== Proteins co-purifying with GFP-tagged HAPSTR1 versus GFP alone in TAK-243-treated human RPE1 p53-null cells ==

TAK-243 is a small-molecule inhibitor of the ubiquitin-activating enzyme UBA1, the E1 that starts nearly all ubiquitination in the cell, so it broadly blocks ubiquitin signalling. Human RPE1 cells lacking p53 and carrying doxycycline-inducible eGFP-HAPSTR1 or eGFP alone were treated with 0.5 µM TAK-243 for 17 hours. Proteins were then captured on anti-GFP beads to find those that bind HAPSTR1 when ubiquitination is blocked. HAPSTR1 is a nuclear protein that the study places in a complex with the E3 ligase HUWE1.

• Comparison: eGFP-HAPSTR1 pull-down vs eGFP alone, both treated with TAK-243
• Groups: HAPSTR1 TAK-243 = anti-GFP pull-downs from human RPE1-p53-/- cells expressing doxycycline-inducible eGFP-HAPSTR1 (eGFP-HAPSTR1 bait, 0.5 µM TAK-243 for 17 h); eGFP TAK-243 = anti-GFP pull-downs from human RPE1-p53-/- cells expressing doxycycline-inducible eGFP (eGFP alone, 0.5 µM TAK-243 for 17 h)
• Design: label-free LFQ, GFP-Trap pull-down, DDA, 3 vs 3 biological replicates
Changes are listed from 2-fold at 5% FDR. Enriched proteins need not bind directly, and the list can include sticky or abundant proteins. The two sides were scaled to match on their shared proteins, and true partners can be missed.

Of 1012 proteins compared, 2 were enriched.

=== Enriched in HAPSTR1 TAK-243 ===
HUWE1 (E3 ubiquitin-protein ligase HUWE1): 3600×.

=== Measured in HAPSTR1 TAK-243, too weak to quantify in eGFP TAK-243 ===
HAPSTR1 (HUWE1-associated protein modifying stress responses 1): 3/3 replicates.

Even with the E1 enzyme blocked, the HECT E3 ligase HUWE1 remains strongly and specifically enriched with HAPSTR1. This suggests the interaction does not depend on ongoing ubiquitination. The very large fold partly reflects HUWE1 being near background with eGFP alone.